Methionine sulfone

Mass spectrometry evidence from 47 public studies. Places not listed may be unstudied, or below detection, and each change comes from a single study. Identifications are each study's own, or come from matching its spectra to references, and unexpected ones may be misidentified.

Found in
* blood plasma (Homo sapiens)  11 studies
* blood serum (Homo sapiens)  4 studies
* urine (Homo sapiens)  3 studies
* blood plasma (Mus musculus)  3 studies
* skeletal muscle (Bos taurus)  2 studies
* blood serum (Mus musculus)  2 studies
* cecal contents (Mus musculus)  2 studies
* edible part (Allium cepa)  1 study
* edible part (Allium sativum)  1 study
* shoot (Arabidopsis thaliana)  1 study
* edible part (Beta vulgaris)  1 study
* MDCK cells (Canis lupus familiaris)  1 study
* edible part (Capsicum annuum)  1 study
* blood plasma (Equus caballus)  1 study
* edible part (Fragaria x ananassa)  1 study
* edible part (Glycine max)  1 study
* blood serum (Homo sapiens with Plasmodium falciparum)  1 study
* liver (Homo sapiens)  1 study
* fallopian tube epithelial cells (Homo sapiens)  1 study
* ovarian cancer cells (Homo sapiens)  1 study
* left ventricle (Homo sapiens)  1 study
* cerebrospinal fluid (Homo sapiens)  1 study
* HEK293T cells (Homo sapiens)  1 study
* clear cell renal cell carcinoma (Homo sapiens)  1 study
* kidney (Homo sapiens)  1 study
* edible part (Lactuca sativa)  1 study
* edible part (Malus domestica)  1 study
* blood plasma (Mus musculus with Plasmodium chabaudi)  1 study
* cecum (Mus musculus with Escherichia coli)  1 study
* cecum (Mus musculus)  1 study
* Fh1fl/fl cells (Mus musculus)  1 study
* Fh1-/- cells (Mus musculus)  1 study
* mesenchymal stem cells (Mus musculus)  1 study
* spleen B cells (Mus musculus)  1 study
* cultured kidney cells (Mus musculus)  1 study
* colon mucosa (Mus musculus)  1 study
* stomach contents (Mus musculus)  1 study
* proximal small intestine contents (Mus musculus)  1 study
* mid small intestine contents (Mus musculus)  1 study
* distal small intestine contents (Mus musculus)  1 study
* colon contents (Mus musculus)  1 study
* Pfa1 cells (Mus musculus)  1 study
* small cell lung cancer cells (Mus musculus)  1 study
* leaf (Oryza sativa)  1 study
* rumen fluid (Ovis aries)  1 study
* edible part (Phaseolus vulgaris)  1 study
* blood plasma (Rattus norvegicus)  1 study
* edible part (Solanum lycopersicum)  1 study
* edible part (Solanum tuberosum)  1 study
* cultured cells (Trypanosoma brucei brucei)  1 study
* leaf (Zea mays)  1 study
* leaf (Zea mays with Cochliobolus heterostrophus)  1 study
* edible part (Zea mays)  1 study
* feces (microbial community with Homo sapiens)  1 study

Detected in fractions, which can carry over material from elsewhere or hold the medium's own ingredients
* mesenchymal stem cells, cytosol (Mus musculus)  1 study
* mesenchymal stem cells, mitochondria (Mus musculus)  1 study
* culture medium (Mus musculus)  1 study

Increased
* EDTA blood plasma of 10-month-old male db/db mice vs EDTA blood plasma of 10-month-old male db/m mice; db/db diabetic vs db/m control, both at night (ZT17): 3.5-fold (n=3)
* serum of adult humans with gallstone disease vs serum of adult humans; gallstone disease with Liver-Gallbladder Damp-Heat syndrome vs healthy: 3.4-fold (n=28)
* aerial parts of 18-day-old Arabidopsis thaliana Col-0 plants grown on MS medium; mto1 mutant vs wild type: 12-fold (n=13)
* cooked pectoralis profundus muscle of Black Angus cattle; pasture-finished vs grain-finished: 3.5-fold (n=18)
* longissimus dorsi muscle (ribeye) of Black Angus cattle; grass-fed (pasture-finished) vs grain-fed: 4.1-fold (n=8)

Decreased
* blood plasma of adult patients hospitalized with suspected infection and control participants; melioidosis vs Escherichia coli infection: 1.7-fold (n=22)
* serum of adult male C57BL/6J mice; offspring high-fat diet vs control diet, mothers on control diet: 4-fold (n=7)
* luminal contents of the cecum of C57BL/6 mice; amoxicillin vs vehicle: 2.2-fold (n=6)
* luminal contents of the colon of C57BL/6 mice; amoxicillin vs vehicle: 5.4-fold (n=5)
* luminal contents of the distal small intestine of C57BL/6 mice; amoxicillin vs vehicle: 1.7-fold (n=6)
* human HEK293T cells; UQCRC1 knockout vs wild type: 2.5-fold (n=6)
* canine MDCK kidney cells; Exoc5 knockdown vs control: 2.2-fold (n=6)
* mitochondrial fraction of mouse bone marrow mesenchymal stem cells, cultured; hypoxia vs normoxia: 1.7-fold (n=4)